== Protein composition of membrane vesicles from X-ray-irradiated Pseudomonas aeruginosa PAO1 (rows 1–230 of 1843) ==

Membrane vesicles were collected from cultures of Pseudomonas aeruginosa PAO1 exposed to X-ray irradiation, which strongly increases vesicle production in this bacterium. Bacterial membrane vesicles carry outer membrane and periplasmic proteins, and vesicles formed by explosive cell lysis or inner-membrane blebbing can also package cytoplasmic contents, including nucleic acids. The vesicle proteins were digested and identified by label-free mass spectrometry.

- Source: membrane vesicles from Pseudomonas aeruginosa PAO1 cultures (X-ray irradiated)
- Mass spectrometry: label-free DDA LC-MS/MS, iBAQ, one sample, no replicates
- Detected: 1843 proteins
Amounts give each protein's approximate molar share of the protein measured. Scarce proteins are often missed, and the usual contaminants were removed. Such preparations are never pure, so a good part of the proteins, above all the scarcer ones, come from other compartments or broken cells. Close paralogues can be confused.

- DNA-binding protein HU-beta (hupB) [P05384] | 5.1%
- Small ribosomal subunit protein uS7 (rpsG) [Q9HWD1] | 3.2%
- Large ribosomal subunit protein bL21 (rplU) [Q9HVL6] | 2.9%
- Small ribosomal subunit protein uS8 (rpsH) [Q9HWE9] | 2.7%
- Dihydrolipoyllysine-residue acetyltransferase component of pyruvate dehydrogenase complex (aceF) [Q59638] | 2.1%
- Large ribosomal subunit protein uL1 (rplA) [Q9HWC6] | 1.7%
- Chaperonin GroEL (groEL) [P30718] | 1.4%
- Small ribosomal subunit protein uS13 (rpsM) [Q9HWF7] | 1.4%
- Dihydrolipoyl dehydrogenase (lpdG) [Q9I3D1] | 1.3%
- Large ribosomal subunit protein uL5 (rplE) [Q9HWE7] | 1.3%
- Large ribosomal subunit protein uL6 (rplF) [Q9HWF0] | 1.3%
- PhoP/Q and low Mg2+ inducible outer membrane protein H1 (oprH) [G3XD11] | 1.2%
- Large ribosomal subunit protein bL17 (rplQ) [O52761] | 1.2%
- Large ribosomal subunit protein bL9 (rplI) [Q9HUN2] | 1.2%
- Glycine zipper 2TM domain-containing protein (PA1053) [Q9I4S1] | 1.1%
- Large ribosomal subunit protein uL18 (rplR) [Q9HWF1] | 1.1%
- Small ribosomal subunit protein uS11 (rpsK) [Q9HWF8] | 1.1%
- Pyruvate dehydrogenase E1 component (aceE) [Q59637] | 1.1%
- Dihydrolipoyllysine-residue succinyltransferase component of 2-oxoglutarate dehydrogenase complex (sucB) [Q9I3D2] | 1.1%
- Large ribosomal subunit protein uL3 (rplC) [Q9HWD5] | 1.1%
- Type IV major pilin protein PilA (pilA) [P04739] | 1%
- Large ribosomal subunit protein uL15 (rplO) [Q9HWF4] | 0.99%
- Small ribosomal subunit protein uS9 (rpsI) [Q9HVY3] | 0.99%
- Polyhydroxyalkanoate synthesis protein PhaF (phaF) [Q9HUC3] | 0.96%
- 6,7-dimethyl-8-ribityllumazine synthase (ribH) [Q9HWX5] | 0.9%
- Small ribosomal subunit protein uS19 (rpsS) [Q9HWD9] | 0.9%
- Large ribosomal subunit protein uL16 (rplP) [Q9HWE2] | 0.9%
- Large ribosomal subunit protein uL29 (rpmC) [Q9HWE3] | 0.88%
- Large ribosomal subunit protein uL23 (rplW) [Q9HWD7] | 0.88%
- Large ribosomal subunit protein uL24 (rplX) [Q9HWE6] | 0.87%
- Lipoprotein YgdI/YgdR-like SH3-like domain-containing protein (PA2453) [Q9I129] | 0.81%
- Small ribosomal subunit protein uS3 (rpsC) [Q9HWE1] | 0.75%
- Probable bacteriophage protein (PA0622) [G3XD39] | 0.74%
- Large ribosomal subunit protein bL19 (rplS) [Q9HXQ2] | 0.67%
- Small ribosomal subunit protein bS21 (rpsU) [Q9I5V8] | 0.62%
- Small ribosomal subunit protein uS12 (rpsL) [Q9HWD0] | 0.6%
- Large ribosomal subunit protein bL25 (rplY) [Q9HVC4] | 0.58%
- Small ribosomal subunit protein bS16 (rpsP) [Q9HXP9] | 0.57%
- Outer membrane porin F (oprF) [P13794] | 0.56%
- Large ribosomal subunit protein uL2 (rplB) [Q9HWD8] | 0.55%
- Small ribosomal subunit protein bS1 (rpsA) [Q9HZ71] | 0.53%
- Small ribosomal subunit protein bS6 (rpsF) [Q9HUM9] | 0.52%
- Probable cold-shock protein (PA1159) [Q9I4H8] | 0.51%
- Small ribosomal subunit protein uS4 (rpsD) [O52759] | 0.51%
- Large ribosomal subunit protein bL28 (rpmB) [Q9HTN8] | 0.5%
- Large ribosomal subunit protein uL14 (rplN) [Q9HWE5] | 0.5%
- Large ribosomal subunit protein bL20 (rplT) [Q9I0A2] | 0.48%
- Cold-shock protein CspD (cspD) [Q9I0L6] | 0.46%
- Ribose-phosphate pyrophosphokinase (prs) [Q9HVC5] | 0.45%
- Ornithine carbamoyltransferase, catabolic (arcB) [P08308] | 0.44%
- Polyribonucleotide nucleotidyltransferase (pnp) [Q9HV59] | 0.44%
- 2-oxoglutarate dehydrogenase (E1 subunit) (sucA) [Q9I3D3] | 0.43%
- Probable DNA binding protein (PA3940) [Q9HX76] | 0.43%
- Translation initiation factor IF-3 (infC) [Q9I0A0] | 0.42%
- Translation initiation factor IF-1 (infA) [P65116] | 0.42%
- Large ribosomal subunit protein uL10 (rplJ) [Q9HWC7] | 0.4%
- Probable RNA-binding protein PA4753 (PA4753) [P95453] | 0.4%
- Probable dna-binding stress protein (PA0962) [Q9I4Z7] | 0.39%
- ATP synthase subunit beta (atpD) [Q9HT20] | 0.38%
- B-type flagellin (fliC) [P72151] | 0.37%
- Protein RecA (recA) [P08280] | 0.37%
- Elongation factor Tu (tufA) [P09591] | 0.36%
- UPF0434 protein PA2980 (PA2980) [Q9HZM4] | 0.36%
- Small ribosomal subunit protein uS17 (rpsQ) [Q9HWE4] | 0.35%
- DNA-directed RNA polymerase subunit alpha (rpoA) [O52760] | 0.35%
- Soluble pyridine nucleotide transhydrogenase (sthA) [P57112] | 0.34%
- UspA domain-containing protein (PA3309) [Q9HYT5] | 0.34%
- DNA-directed RNA polymerase subunit beta (rpoB) [Q51561] | 0.32%
- Small ribosomal subunit protein bS18 (rpsR) [Q9HUN0] | 0.32%
- Probable bacteriophage protein (PA0623) [Q9I5S9] | 0.32%
- Large ribosomal subunit protein bL12 (rplL) [Q9HWC8] | 0.32%
- OmpA-like domain-containing protein (PA0833) [Q9I5A7] | 0.31%
- Probable cold-shock protein (PA0456) [Q9I662] | 0.31%
- 3-hydroxyacyl-[acyl-carrier-protein] dehydratase FabZ (fabZ) [Q9HXY7] | 0.31%
- DNA-directed RNA polymerase subunit omega (rpoZ) [Q9HTM1] | 0.31%
- Translation initiation factor IF-2 (infB) [Q9HV55] | 0.3%
- Ubiquinol-cytochrome c reductase iron-sulfur subunit (PA4431) [Q9HVY4] | 0.3%
- Ketol-acid reductoisomerase (NADP(+)) (ilvC) [Q9HVA2] | 0.29%
- Large ribosomal subunit protein uL22 (rplV) [Q9HWE0] | 0.29%
- Cytochrome c5 (cycB) [Q9HTQ4] | 0.29%
- Small ribosomal subunit protein uS2 (rpsB) [O82850] | 0.28%
- DNA-directed RNA polymerase subunit beta' (rpoC) [Q9HWC9] | 0.27%
- Probable outer membrane protein (PA1288) [Q9I456] | 0.27%
- Glycine zipper 2TM domain-containing protein (PA3819) [Q9HXI3] | 0.27%
- Rod shape-determining protein MreB (mreB) [Q9HVU0] | 0.26%
- UDP-N-acetyl-2-amino-2-deoxy-D-glucuronate oxidase (wbpB) [G3XD23] | 0.25%
- Outer membrane protein OprG (oprG) [Q9HWW1] | 0.25%
- Small ribosomal subunit protein uS15 (rpsO) [Q9HV58] | 0.24%
- Thioredoxin (trxA) [Q9X2T1] | 0.24%
- GDP-polyphosphate phosphotransferase (ppk2) [Q9I6Z1] | 0.24%
- RNA-binding protein Hfq (hfq) [Q9HUM0] | 0.23%
- Inosine-5-monophosphate dehydrogenase (guaB) [Q9HXM5] | 0.23%
- Ferredoxin 1 (fdxA) [Q9HY07] | 0.23%
- Glycine zipper domain-containing protein (PA0070) [Q9I762] | 0.23%
- Succinate--CoA ligase [ADP-forming] subunit alpha (sucD) [Q51567] | 0.23%
- Peptide chain release factor 1 (prfA) [P42806] | 0.22%
- Large ribosomal subunit protein bL31 (rpmE) [Q9HUD0] | 0.21%
- Small ribosomal subunit protein uS10 (rpsJ) [Q9HWD4] | 0.2%
- Bacterial ferritin (ftnA) [Q9HWF9] | 0.2%
- Single-stranded DNA-binding protein (ssb) [P40947] | 0.2%
- Bacterioferritin BfrB (bfrB) [Q9HY79] | 0.2%
- Glutamine synthetase (glnA) [Q9HU65] | 0.2%
- DUF4398 domain-containing protein (PA3691) [Q9HXU9] | 0.2%
- DUF1318 domain-containing protein (PA5305) [Q9HTP9] | 0.19%
- ribonucleoside-diphosphate reductase (nrdJb) [Q9HT77] | 0.19%
- cAMP-activated global transcriptional regulator Vfr (vfr) [P55222] | 0.18%
- Succinate--CoA ligase [ADP-forming] subunit beta (sucC) [P53593] | 0.18%
- Chaperone protein DnaK (dnaK) [Q9HV43] | 0.18%
- Glutaredoxin (PA3533) [Q9HY77] | 0.18%
- Large ribosomal subunit protein uL13 (rplM) [Q9HVY2] | 0.18%
- Potassium binding protein Kbp (PA5178) [Q9HU11] | 0.17%
- Arginine deiminase (arcA) [P13981] | 0.17%
- ATP-dependent RNA helicase DeaD (deaD) [Q9I003] | 0.17%
- Peptidyl-prolyl cis-trans isomerase (PA3262) [Q9HYX8] | 0.16%
- ATP-dependent RNA helicase RhlE (rhlE) [Q9I689] | 0.15%
- Ferric uptake regulation protein (fur) [Q03456] | 0.15%
- Small ribosomal subunit protein uS5 (rpsE) [Q9HWF2] | 0.15%
- LPS-assembly lipoprotein LptE (lptE) [Q9HX32] | 0.15%
- Chaperone protein DnaJ (dnaJ) [Q9HV44] | 0.15%
- Probable bacteriophage protein (PA0620) [G3XD71] | 0.15%
- ATP synthase subunit alpha (atpA) [Q9HT18] | 0.15%
- UDP-2,3-diacetamido-2,3-dideoxy-D-glucuronate 2-epimerase (wbpI) [G3XD61] | 0.15%
- Glutamate--tRNA ligase (gltX) [Q9XCL6] | 0.14%
- Delta-aminolevulinic acid dehydratase (hemB) [Q59643] | 0.14%
- Peptidase inhibitor I78 family protein (PA1969) [Q9I2D5] | 0.14%
- Dual-action ribosomal maturation protein DarP (darP) [Q9HVU8] | 0.14%
- Uncharacterized protein (PA1228) [Q9I4B0] | 0.14%
- DUF2059 domain-containing protein (PA0856) [Q9I585] | 0.13%
- Lipoprotein (PA4639) [Q9HVF2] | 0.13%
- NAD-specific glutamate dehydrogenase (gdhB) [Q9HZE0] | 0.13%
- Nucleoside diphosphate kinase (ndk) [Q59636] | 0.13%
- Phosphoserine aminotransferase (serC) [Q9HZ66] | 0.13%
- Elongation factor G 1 (fusA) [Q9HWD2] | 0.13%
- ATP synthase epsilon chain (atpC) [Q9HT21] | 0.13%
- Glyceraldehyde-3-phosphate dehydrogenase (PA3001) [Q9HZK4] | 0.13%
- Sec translocon accessory complex subunit YajC (yajC) [Q9HXI0] | 0.13%
- ATP synthase subunit b (atpF) [Q9HT16] | 0.12%
- Retropepsin-like aspartic endopeptidase domain-containing protein (PA1768) [Q9I2X1] | 0.12%
- Large ribosomal subunit protein uL11 (rplK) [Q9HWC5] | 0.12%
- Phosphopantetheine adenylyltransferase (coaD) [Q9I6D1] | 0.12%
- Protein hcp1 (hcp1) [Q9I747] | 0.12%
- Integration host factor subunit beta (ihfB) [Q51473] | 0.11%
- Glucans biosynthesis protein G (opgG) [Q9HUA5] | 0.11%
- Acyl-[acyl-carrier-protein]--UDP-N-acetylglucosamine O-acyltransferase (lpxA) [Q9X6P4] | 0.11%
- Alkyl hydroperoxide reductase C (ahpC) [Q9I6Z3] | 0.11%
- UDP-N-acetylglucosamine 1-carboxyvinyltransferase (murA) [Q9HVW7] | 0.11%
- Ubiquinone/menaquinone biosynthesis C-methyltransferase UbiE (ubiE) [Q9HUC0] | 0.11%
- ATP phosphoribosyltransferase (hisG) [Q9HVW8] | 0.11%
- Signal recognition particle protein (ffh) [Q9HXP8] | 0.11%
- Trigger factor (tig) [Q9I2U2] | 0.11%
- Lipotoxon F, LptF (lptF) [Q9HXU8] | 0.11%
- Vitamin B12-dependent ribonucleotide reductase (nrdJa) [Q9HT76] | 0.1%
- 3-oxoacyl-[acyl-carrier-protein] reductase FabG (fabG) [O54438] | 0.1%
- Lipid A deacylase PagL (pagL) [Q9HVD1] | 0.1%
- Probable outer membrane protein (PA2760) [Q9I083] | 0.098%
- Large ribosomal subunit protein bL27 (rpmA) [Q9HVL7] | 0.097%
- Ribonuclease PH (rph) [P50597] | 0.097%
- Elongation factor P (efp) [Q9HZZ2] | 0.097%
- LemA family protein (PA0537) [Q9I5Z9] | 0.096%
- GTPase Der (der) [Q9HXJ8] | 0.094%
- DUF2780 domain-containing protein (PA0460) [Q9I658] | 0.093%
- Azurin (azu) [P00282] | 0.093%
- 3-methyl-2-oxobutanoate hydroxymethyltransferase 2 (panB2) [Q9HV70] | 0.09%
- RNA chaperone ProQ (PA2582) [Q9I0Q4] | 0.09%
- ATP-dependent RNA helicase RhlB (rhlB) [Q9HXE5] | 0.09%
- Cytosol aminopeptidase (pepA) [O68822] | 0.09%
- Resistance-Nodulation-Cell Division (RND) multidrug efflux membrane fusion protein MexE (mexE) [Q9I0Y9] | 0.089%
- DUF2066 domain-containing protein (PA0946) [Q9I512] | 0.089%
- SCP2 domain-containing protein (PA1830) [Q9I2R5] | 0.089%
- Probable bacteriophage protein (PA0618) [G3XCX5] | 0.087%
- ATP-dependent protease ATPase subunit HslU (hslU) [Q9HUC5] | 0.087%
- Probable cytochrome c1 (PA4429) [Q9HVY6] | 0.086%
- Lon protease (lon) [Q9I2T9] | 0.086%
- Transcription termination/antitermination protein NusG (nusG) [Q9HWC4] | 0.086%
- Large ribosomal subunit protein uL4 (rplD) [Q9HWD6] | 0.086%
- Cytochrome c oxidase, cbb3-type, CcoO subunit (ccoO2) [Q9I3G1] | 0.086%
- Penicillin-binding protein activator (PA4423) [Q9HVZ2] | 0.086%
- Phage tail protein (PA0637) [G3XCW1] | 0.086%
- Transcription termination factor Rho (rho) [Q9HTV1] | 0.084%
- DUF541 domain-containing protein (PA4495) [Q9HVS6] | 0.084%
- Major outer membrane lipoprotein (oprI) [P11221] | 0.084%
- Transmembrane protein (PA4317) [Q9HW84] | 0.083%
- Protein-export membrane protein SecG (secG) [Q9HV52] | 0.083%
- Integration host factor subunit alpha (ihfA) [Q51472] | 0.083%
- Acyl carrier protein 1 (acpP1) [O54439] | 0.083%
- Osmotically inducible lipoprotein OsmE (osmE) [Q9HUT7] | 0.081%
- Methylenetetrahydrofolate reductase (metF) [Q9I687] | 0.081%
- Ribonuclease E (rne) [Q9HZM8] | 0.079%
- Chromosome partitioning protein Spo0J (spoOJ) [Q9HT12] | 0.079%
- Glutamate-1-semialdehyde 2,1-aminomutase (hemL) [P48247] | 0.077%
- Catabolite repression control protein (crc) [G3XDB0] | 0.075%
- UPF0312 protein PA0423 (PA0423) [Q9I690] | 0.074%
- Alcohol dehydrogenase (adhA) [Q9HTD9] | 0.074%
- Heat-shock protein IbpA (ibpA) [Q9HZ98] | 0.074%
- Elongation factor Ts (tsf) [O82851] | 0.072%
- MvaT (mvaT) [Q9HW86] | 0.072%
- Toluene tolerance protein (PA4453) [Q9HVW4] | 0.072%
- Type IV pilus assembly protein PilF (pilF) [Q9HXJ2] | 0.071%
- Ribosomal large subunit pseudouridine synthase B (rluB) [Q9HZ55] | 0.071%
- Succinate dehydrogenase (B subunit) (sdhB) [Q9I3D4] | 0.07%
- 3-ketoacyl-CoA thiolase (fadA) [Q9HZJ3] | 0.07%
- Succinate dehydrogenase hydrophobic membrane anchor subunit (sdhD) [Q9I3D6] | 0.069%
- Dihydroorotase-like protein (pyrC') [Q51551] | 0.069%
- SPOR domain-containing protein (PA5037) [Q9HUD4] | 0.069%
- Superoxide dismutase [Fe] (sodB) [P53641] | 0.068%
- Biotin carboxylase (accC) [P37798] | 0.067%
- Peptidase M48 domain-containing protein (PA4632) [Q9HVF9] | 0.065%
- Anaerobically-induced outer membrane porin OprE (oprE) [G3XDA5] | 0.064%
- tRNA-cytidine(32) 2-sulfurtransferase (ttcA) [Q9I4E6] | 0.064%
- Flagellar hook protein FlgE (flgE) [Q9I4P9] | 0.064%
- Acetyl-coenzyme A carboxylase carboxyl transferase subunit alpha (accA) [Q9HXZ2] | 0.064%
- ATP-dependent Clp protease ATP-binding subunit ClpX (clpX) [Q9I2U0] | 0.063%
- Glycerol-3-phosphate dehydrogenase (glpD) [P52111] | 0.063%
- BON domain-containing protein (PA4426) [Q9HVY9] | 0.063%
- Regulatory protein TypA (typA) [Q9HU67] | 0.063%
- Diaminopimelate epimerase (dapF) [Q51564] | 0.063%
- PspA/IM30 family protein (PA3731) [Q9HXR1] | 0.062%
- Glutarate-semialdehyde dehydrogenase (davD) [Q9I6M5] | 0.062%
- Pyruvate kinase (pykA) [Q9HW72] | 0.061%
- Probable transcriptional regulator (PA3398) [Q9HYK6] | 0.061%
- Cell division coordinator CpoB (cpoB) [G3XDB2] | 0.06%
- Ribonuclease R (rnr) [Q9HUM7] | 0.06%
- MBL fold metallo-hydrolase (PA3614) [Q9HY12] | 0.06%
- UDP-2-acetamido-2-deoxy-3-oxo-D-glucuronate aminotransferase (wbpE) [Q9HZ76] | 0.06%
- Phage tail protein (PA0626) [G3XD65] | 0.059%
- Cyclic di-GMP-binding protein PA4395 (PA4395) [Q9HW11] | 0.059%
- Probable transcriptional regulator (PA2957) [Q9HZP1] | 0.059%
- Ribosomal RNA small subunit methyltransferase H (rsmH) [Q9HVZ5] | 0.058%
- Fructose-bisphosphate aldolase (fba) [Q9I5Y1] | 0.057%
- RNA polymerase sigma factor RpoD (rpoD) [P26480] | 0.057%

Ribosomal proteins, the nucleoid protein HU-beta and pyruvate and 2-oxoglutarate dehydrogenase subunits dominate the top of the list, consistent with vesicles that carry a large share of cytoplasmic material. This fits vesicle formation through cell lysis or inner-membrane blebbing after DNA damage, and a prophage protein also ranks highly. Outer membrane proteins such as OprH and OprF, the lipoprotein PA1053 and the major pilin PilA are also prominent, though pilin may come from co-purified pili rather than from the vesicles themselves.